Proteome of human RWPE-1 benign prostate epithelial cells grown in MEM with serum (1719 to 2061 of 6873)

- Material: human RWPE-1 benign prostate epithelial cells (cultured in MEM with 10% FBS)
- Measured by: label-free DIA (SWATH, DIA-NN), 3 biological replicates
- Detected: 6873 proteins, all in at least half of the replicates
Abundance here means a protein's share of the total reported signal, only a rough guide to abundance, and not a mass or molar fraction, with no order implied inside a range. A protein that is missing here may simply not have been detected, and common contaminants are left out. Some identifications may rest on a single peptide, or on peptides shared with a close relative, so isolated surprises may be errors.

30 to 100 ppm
AAMP (Angio-associated migratory cell protein); ABHD10 (Palmitoyl-protein thioesterase ABHD10, mitochondrial); ACOX1 (Peroxisomal acyl-coenzyme A oxidase 1); ACSS2 (Acetyl-coenzyme A synthetase, cytoplasmic); ADI1 (Acireductone dioxygenase); ADPRS (ADP-ribosylhydrolase ARH3); AGPAT5 (1-acyl-sn-glycerol-3-phosphate acyltransferase epsilon); AIP (AH receptor-interacting protein); AK3 (GTP:AMP phosphotransferase AK3, mitochondrial); AK6 (Adenylate kinase isoenzyme 6); ALDH1A1 (Aldehyde dehydrogenase 1A1); ALDH1B1 (Aldehyde dehydrogenase X, mitochondrial); ANP32E (Acidic leucine-rich nuclear phosphoprotein 32 family member E); APOO (MICOS complex subunit MIC26); AQR (RNA helicase aquarius).
ARF5 (ADP-ribosylation factor 5); ARFGAP2 (ADP-ribosylation factor GTPase-activating protein 2); ARFIP1 (Arfaptin-1); ARHGEF1 (Rho guanine nucleotide exchange factor 1); ATOX1 (Copper transport protein ATOX1); ATP5MC1/ATP5MC3/ATP5MC2 (ATP synthase F(0) complex subunit C1, mitochondrial); ATP6AP1 (V-type proton ATPase subunit S1); ATP6V1B2 (V-type proton ATPase subunit B, brain isoform); ATP6V1H (V-type proton ATPase subunit H); ATXN10 (Ataxin-10); AUH (Methylglutaconyl-CoA hydratase, mitochondrial); BCAS2 (Pre-mRNA-splicing factor SPF27); BCKDHA (2-oxoisovalerate dehydrogenase subunit alpha, mitochondrial); BDH2 (Dehydrogenase/reductase SDR family member 6); BICD2 (Protein bicaudal D homolog 2).
BRI3BP (BRI3-binding protein); BUD31 (Protein BUD31 homolog); BYSL (Bystin); C19orf53 (Leydig cell tumor 10 kDa protein homolog); C8orf82 (UPF0598 protein C8orf82); CABP7 (Calcium-binding protein 7); CAMK2D (Calcium/calmodulin-dependent protein kinase type II subunit delta); CAMK2G (Calcium/calmodulin-dependent protein kinase type II subunit gamma); CARHSP1 (Calcium-regulated heat-stable protein 1); CAT (Catalase); CCDC47 (PAT complex subunit CCDC47); CD2AP (CD2-associated protein); CD81 (CD81 antigen); CDCP1 (CUB domain-containing protein 1); CEBPZ (CCAAT/enhancer-binding protein zeta).
CFL2 (Cofilin-2); CHCHD2P9/CHCHD2 (Putative coiled-coil-helix-coiled-coil-helix domain-containing protein CHCHD2P9, mitochondrial); CHCHD3 (MICOS complex subunit MIC19); CHERP (Calcium homeostasis endoplasmic reticulum protein); CHTOP (Chromatin target of PRMT1 protein); CLASP1 (CLIP-associating protein 1); CLINT1 (Clathrin interactor 1); CLPP (ATP-dependent Clp protease proteolytic subunit, mitochondrial); COBLL1 (Cordon-bleu protein-like 1); COL17A1 (Collagen alpha-1(XVII) chain); COMMD2 (COMM domain-containing protein 2); COQ9 (Ubiquinone biosynthesis protein COQ9, mitochondrial); COX6B1 (Cytochrome c oxidase subunit 6B1); COX7C (Cytochrome c oxidase subunit 7C, mitochondrial); CRABP2 (Cellular retinoic acid-binding protein 2).
CRYBG1 (Beta/gamma crystallin domain-containing protein 1); CSNK2A2 (Casein kinase II subunit alpha'); CSTF3 (Cleavage stimulation factor subunit 3); CUL2 (Cullin-2); CWC15 (Spliceosome-associated protein CWC15 homolog); CWF19L1 (CWF19-like protein 1); CYBC1 (Cytochrome b-245 chaperone 1); CYBRD1 (Plasma membrane ascorbate-dependent reductase CYBRD1); DBT (Lipoamide acyltransferase component of branched-chain alpha-keto acid dehydrogenase complex, mitochondrial); DDB2 (DNA damage-binding protein 2); DDI2 (Protein DDI1 homolog 2); DDX18 (ATP-dependent RNA helicase DDX18); DDX24 (ATP-dependent RNA helicase DDX24); DDX42 (ATP-dependent RNA helicase DDX42); DDX56 (Probable ATP-dependent RNA helicase DDX56).
DFFA (DNA fragmentation factor subunit alpha); DHRS4 (Dehydrogenase/reductase SDR family member 4); DHTKD1 (2-oxoadipate dehydrogenase complex component E1); DIS3 (Exosome complex exonuclease RRP44); DNPEP (Aspartyl aminopeptidase); DR1 (Protein Dr1); DRG2 (Developmentally-regulated GTP-binding protein 2); DUSP3 (Dual specificity protein phosphatase 3); DYNC1I2 (Cytoplasmic dynein 1 intermediate chain 2); EEA1 (Early endosome antigen 1); EEFSEC (Selenocysteine-specific elongation factor); EFHD2 (EF-hand domain-containing protein D2); EIF2B5 (Translation initiation factor eIF2B subunit epsilon); EMC3 (ER membrane protein complex subunit 3); EMC8 (ER membrane protein complex subunit 8).
EMG1 (Ribosomal RNA small subunit methyltransferase NEP1); ENOPH1 (Enolase-phosphatase E1); EPHA2 (Ephrin type-A receptor 2); ERAP1 (Endoplasmic reticulum aminopeptidase 1); ERAP2 (Endoplasmic reticulum aminopeptidase 2); ESRP1 (Epithelial splicing regulatory protein 1); EXOSC10 (Exosome complex component 10); EXOSC4 (Exosome complex component RRP41); EXOSC5 (Exosome complex component RRP46); EXOSC7 (Exosome complex component RRP42); EXOSC9 (Exosome complex component RRP45); FAM120A (Constitutive coactivator of PPAR-gamma-like protein 1); FAM210A (Protein FAM210A); FKBP9 (Peptidyl-prolyl cis-trans isomerase FKBP9); FTL (Ferritin light chain).
FTO (Alpha-ketoglutarate-dependent dioxygenase FTO); GALE (UDP-glucose 4-epimerase); GALNT2 (Polypeptide N-acetylgalactosaminyltransferase 2); GBE1 (1,4-alpha-glucan-branching enzyme); GBP1 (Guanylate-binding protein 1); GFUS (GDP-L-fucose synthase); GLS (Glutaminase kidney isoform, mitochondrial); GNPNAT1 (Glucosamine 6-phosphate N-acetyltransferase); GPAA1 (GPI-anchor transamidase component GPAA1); GRB2 (Growth factor receptor-bound protein 2); GTF2F1 (General transcription factor IIF subunit 1); GTF2F2 (General transcription factor IIF subunit 2); GTF2H2/GTF2H2C (General transcription factor IIH subunit 2); HARS2 (Histidine--tRNA ligase, mitochondrial); HDGFL2 (Hepatoma-derived growth factor-related protein 2).
HEATR1 (HEAT repeat-containing protein 1); HIBADH (3-hydroxyisobutyrate dehydrogenase, mitochondrial); HLA-C (HLA class I histocompatibility antigen, C alpha chain); HMGA1 (High mobility group protein HMG-I/HMG-Y); HMGCL (Hydroxymethylglutaryl-CoA lyase, mitochondrial); HNRNPH2 (Heterogeneous nuclear ribonucleoprotein H2); HSDL2 (Hydroxysteroid dehydrogenase-like protein 2); HSPB8 (Heat shock protein beta-8); IDI1 (Isopentenyl-diphosphate Delta-isomerase 1); IFI16 (Gamma-interferon-inducible protein 16); IGFBP3 (Insulin-like growth factor-binding protein 3); IK (Protein Red); ILK (Scaffold protein ILK); ILVBL (2-hydroxyacyl-CoA lyase 2); ITGA2 (Integrin alpha-2).
ITGA3 (Integrin alpha-3); IWS1 (Protein IWS1 homolog); KIFBP (KIF-binding protein); KLC1 (Kinesin light chain 1); KMT2C (Histone-lysine N-methyltransferase 2C); KTN1 (Kinectin); LIN7C (Protein lin-7 homolog C); LSG1 (Large subunit GTPase 1 homolog); LUC7L2 (Putative RNA-binding protein Luc7-like 2); MAGT1 (Dolichyl-diphosphooligosaccharide--protein glycosyltransferase subunit MAGT1); MAIP1 (m-AAA protease-interacting protein 1, mitochondrial); MAN1A1 (Mannosyl-oligosaccharide 1,2-alpha-mannosidase IA); MBNL1 (Muscleblind-like protein 1); ME2 (NAD-dependent malic enzyme, mitochondrial); MESD (LRP chaperone MESD).
METAP1 (Methionine aminopeptidase 1); MMS19 (MMS19 nucleotide excision repair protein homolog); MRE11 (Double-strand break repair protein MRE11); MRPL11 (Large ribosomal subunit protein uL11m); MRPL19 (Large ribosomal subunit protein bL19m); MRPL21 (Large ribosomal subunit protein bL21m); MRPL24 (Large ribosomal subunit protein uL24m); MRPL4 (Large ribosomal subunit protein uL4m); MRPL44 (Large ribosomal subunit protein mL44); MRPL53 (Large ribosomal subunit protein mL53); MRPL55 (Large ribosomal subunit protein mL55); MRPL58 (Large ribosomal subunit protein mL62); MRPS15 (Small ribosomal subunit protein uS15m); MRPS17 (Small ribosomal subunit protein uS17m); MRPS23 (Small ribosomal subunit protein mS23).
MRPS26 (Small ribosomal subunit protein mS26); MRPS27 (Small ribosomal subunit protein mS27); MRPS28 (Small ribosomal subunit protein bS1m); MSH6 (DNA mismatch repair protein Msh6); MT-CYB (Cytochrome b); MTDH (Protein LYRIC); MTHFD1L (Monofunctional C1-tetrahydrofolate synthase, mitochondrial); MTMR11 (Myotubularin-related protein 11); MTX2 (Metaxin-2); MVD (Diphosphomevalonate decarboxylase); NAGK (N-acetyl-D-glucosamine kinase); NDUFA10 (NADH dehydrogenase [ubiquinone] 1 alpha subcomplex subunit 10, mitochondrial); NDUFA2 (NADH dehydrogenase [ubiquinone] 1 alpha subcomplex subunit 2); NDUFA6 (NADH dehydrogenase [ubiquinone] 1 alpha subcomplex subunit 6); NDUFA8 (NADH dehydrogenase [ubiquinone] 1 alpha subcomplex subunit 8).
NDUFA9 (NADH dehydrogenase [ubiquinone] 1 alpha subcomplex subunit 9, mitochondrial); NDUFAF3 (NADH dehydrogenase [ubiquinone] 1 alpha subcomplex assembly factor 3); NIF3L1 (NIF3-like protein 1); NME3 (Nucleoside diphosphate kinase 3); NOMO1 (BOS complex subunit NOMO1); NPC2 (NPC intracellular cholesterol transporter 2); NPTN (Neuroplastin); NRDC (Nardilysin); NUBP1 (Cytosolic Fe-S cluster assembly factor NUBP1); NUCB1 (Nucleobindin-1); NUDCD2 (NudC domain-containing protein 2); NUMB (Protein numb homolog); NUP153 (Nuclear pore complex protein Nup153); NUP160 (Nuclear pore complex protein Nup160); NUP205 (Nuclear pore complex protein Nup205).
NUP37 (Nucleoporin Nup37); NUP54 (Nucleoporin p54); PAPSS1 (Bifunctional 3'-phosphoadenosine 5'-phosphosulfate synthase 1); PARN (Poly(A)-specific ribonuclease PARN); PAXX (Protein PAXX); PCCA (Propionyl-CoA carboxylase alpha chain, mitochondrial); PDCD10 (Programmed cell death protein 10); PDCD5 (Programmed cell death protein 5); PDE6C (Cone cGMP-specific 3',5'-cyclic phosphodiesterase subunit alpha'); PDS5A (Sister chromatid cohesion protein PDS5 homolog A); PDS5B (Sister chromatid cohesion protein PDS5 homolog B); PERP (p53 apoptosis effector related to PMP-22); PFDN6 (Prefoldin subunit 6); PFN2 (Profilin-2); PGP (Glycerol-3-phosphate phosphatase).
PHLDB2 (Pleckstrin homology-like domain family B member 2); PIP4K2C (Phosphatidylinositol 5-phosphate 4-kinase type-2 gamma); PLAA (Phospholipase A-2-activating protein); PLRG1 (Pleiotropic regulator 1); PML (Protein PML); PMVK (Phosphomevalonate kinase); POFUT1 (GDP-fucose protein O-fucosyltransferase 1); POLDIP2 (Polymerase delta-interacting protein 2); POLE3 (DNA polymerase epsilon subunit 3); POLR1C (DNA-directed RNA polymerases I and III subunit RPAC1); POLR2B (DNA-directed RNA polymerase II subunit RPB2); POLR2E (DNA-directed RNA polymerases I, II, and III subunit RPABC1); POLR2L (DNA-directed RNA polymerases I, II, and III subunit RPABC5); PON2 (Serum paraoxonase/arylesterase 2); PPM1B (Protein phosphatase 1B).
PPP1R12A (Protein phosphatase 1 regulatory subunit 12A); PPP2R2A (Serine/threonine-protein phosphatase 2A 55 kDa regulatory subunit B alpha isoform); PPP2R5C (Serine/threonine-protein phosphatase 2A 56 kDa regulatory subunit gamma isoform); PPP6R3 (Serine/threonine-protein phosphatase 6 regulatory subunit 3); PREB (Guanine nucleotide-exchange factor SEC12); PRKACA (cAMP-dependent protein kinase catalytic subunit alpha); PROCR (Endothelial protein C receptor); PRPSAP2 (Phosphoribosyl pyrophosphate synthase-associated protein 2); PSMF1 (Proteasome inhibitor PI31 subunit); PTGES2 (Prostaglandin E synthase 2); PTPN11 (Tyrosine-protein phosphatase non-receptor type 11); PTPRF (Receptor-type tyrosine-protein phosphatase F); PTRH2 (Peptidyl-tRNA hydrolase 2, mitochondrial); PTRHD1 (Putative peptidyl-tRNA hydrolase PTRHD1); PXN (Paxillin).
PYCR2 (Pyrroline-5-carboxylate reductase 2); RAB32 (Ras-related protein Rab-32); RAB33B (Ras-related protein Rab-33B); RAD21 (Double-strand-break repair protein rad21 homolog); RAMAC (RNA guanine-N7 methyltransferase activating subunit); RANBP17 (Ran-binding protein 17); RANBP2 (E3 SUMO-protein ligase RanBP2); RAP1GDS1 (Rap1 GTPase-GDP dissociation stimulator 1); RDH11 (Retinol dehydrogenase 11); RDH13 (Retinol dehydrogenase 13); RFC2 (Replication factor C subunit 2); RHOG (Rho-related GTP-binding protein RhoG); RHOT2 (Mitochondrial Rho GTPase 2); RMDN1 (Regulator of microtubule dynamics protein 1); RMDN3 (Regulator of microtubule dynamics protein 3).
RP2 (Protein XRP2); RPF2 (Ribosome production factor 2 homolog); RPP30 (Ribonuclease P protein subunit p30); RRAGA (Ras-related GTP-binding protein A); SAFB2 (Scaffold attachment factor B2); SAP130 (Histone deacetylase complex subunit SAP130); SARS2 (Serine--tRNA ligase, mitochondrial); SCAF4 (SR-related and CTD-associated factor 4); SCAMP3 (Secretory carrier-associated membrane protein 3); SCO1 (Protein SCO1 homolog, mitochondrial); SEC16A (Protein transport protein Sec16A); SEC23A (Protein transport protein Sec23A); SEC63 (Translocation protein SEC63 homolog); SEH1L (Nucleoporin SEH1); SERPINB1 (Leukocyte elastase inhibitor).
SERPINB6 (Serpin B6); SGPL1 (Sphingosine-1-phosphate lyase 1); SHMT1 (Serine hydroxymethyltransferase, cytosolic); SIRT5 (NAD-dependent protein deacylase sirtuin-5, mitochondrial); SLC16A3 (Monocarboxylate transporter 4); SLC35B2 (Adenosine 3'-phospho 5'-phosphosulfate transporter 1); SMAP (Small acidic protein); SMDT1 (Essential MCU regulator, mitochondrial); SMN1 (Survival motor neuron protein); SNAP23 (Synaptosomal-associated protein 23); SNCG (Gamma-synuclein); SNRNP40 (U5 small nuclear ribonucleoprotein 40 kDa protein); SPINT1 (Kunitz-type protease inhibitor 1); SPINT2 (Kunitz-type protease inhibitor 2); SQSTM1 (Sequestosome-1).
SRP54 (Signal recognition particle subunit SRP54); STAT1 (Signal transducer and activator of transcription 1-alpha/beta); STX7 (Syntaxin-7); SUGT1 (Protein SGT1 homolog); SUN2 (SUN domain-containing protein 2); SUPT5H (Transcription elongation factor SPT5); SWAP70 (Switch-associated protein 70); SYVN1 (E3 ubiquitin-protein ligase synoviolin); TATDN1 (Deoxyribonuclease TATDN1); TBC1D15 (TBC1 domain family member 15); TBCB (Tubulin-folding cofactor B); TGFBI (Transforming growth factor-beta-induced protein ig-h3); TIMM13 (Mitochondrial import inner membrane translocase subunit Tim13); TIMM29 (Mitochondrial import inner membrane translocase subunit Tim29); TIPRL (TIP41-like protein).
TKFC (Triokinase/FMN cyclase); TMEM123 (Porimin); TMEM256 (Transmembrane protein 256); TMEM70 (Transmembrane protein 70, mitochondrial); TMEM87A (Transmembrane protein 87A); TOMM34 (Mitochondrial import receptor subunit TOM34); TOR1AIP2 (Torsin-1A-interacting protein 2); TP53I11 (Tumor protein p53-inducible protein 11); TPMT (Thiopurine S-methyltransferase); TPP1 (Tripeptidyl-peptidase 1); TRMT6 (tRNA (adenine(58)-N(1))-methyltransferase non-catalytic subunit TRM6); TSG101 (Tumor susceptibility gene 101 protein); TSNAX (Translin-associated protein X); TTC13 (Tetratricopeptide repeat protein 13); TUT4 (Terminal uridylyltransferase 4).
TXNDC9 (Thioredoxin domain-containing protein 9); U2SURP (U2 snRNP-associated SURP motif-containing protein); UBA3 (NEDD8-activating enzyme E1 catalytic subunit); UBA6 (Ubiquitin-like modifier-activating enzyme 6); UBE2Z (Ubiquitin-conjugating enzyme E2 Z); UBL5 (Ubiquitin-like protein 5); UBR4 (E3 ubiquitin-protein ligase UBR4); UGGT1 (UDP-glucose:glycoprotein glucosyltransferase 1); UQCC2 (Ubiquinol-cytochrome c reductase complex assembly factor 2); URGCP (Up-regulator of cell proliferation); USF2 (Upstream stimulatory factor 2); USP7 (Ubiquitin carboxyl-terminal hydrolase 7); VAMP3 (Vesicle-associated membrane protein 3); VKORC1L1 (Vitamin K epoxide reductase complex subunit 1-like protein 1); VMP1 (Vacuole membrane protein 1).
VPS11 (Vacuolar protein sorting-associated protein 11 homolog); VPS25 (Vacuolar protein-sorting-associated protein 25); VPS4A (Vacuolar protein sorting-associated protein 4A); VRK1 (Serine/threonine-protein kinase VRK1); WASF2 (Actin-binding protein WASF2); WDR18 (WD repeat-containing protein 18); YES1 (Tyrosine-protein kinase Yes); YTHDF3 (YTH domain-containing family protein 3); ZC3H15 (Zinc finger CCCH domain-containing protein 15); ZC3HAV1 (Zinc finger CCCH-type antiviral protein 1); ZNF185 (Zinc finger protein 185); ZNRD2 (Protein ZNRD2); ZYX (Zyxin).